== PS O-38:5 ==

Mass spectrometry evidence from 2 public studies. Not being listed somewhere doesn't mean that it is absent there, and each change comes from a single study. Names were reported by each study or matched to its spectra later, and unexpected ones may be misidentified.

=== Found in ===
  MIA PaCa-2 cells (Homo sapiens) | 1 study
  frontal cortex (Homo sapiens) | 1 study

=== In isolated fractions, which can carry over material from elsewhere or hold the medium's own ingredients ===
  frontal cortex, extracellular vesicles (Homo sapiens) | 1 study